## PA14_66460, Putative universal stress protein, Pseudomonas aeruginosa

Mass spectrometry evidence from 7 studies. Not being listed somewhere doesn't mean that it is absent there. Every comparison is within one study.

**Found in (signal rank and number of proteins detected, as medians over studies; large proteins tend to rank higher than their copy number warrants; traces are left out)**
cultured cells; rank 780 of 2600 (6 studies, 260 to 1900)

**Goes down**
nutrient-replete growth vs 48 h nitrogen starvation, in Pseudomonas aeruginosa UCBPP-PA14 cells in MOPS minimal medium: 6.4-fold (n=4)
3 h vs 1 h of growth, in Pseudomonas aeruginosa PA14 liquid cultures: 2.8-fold (n=4)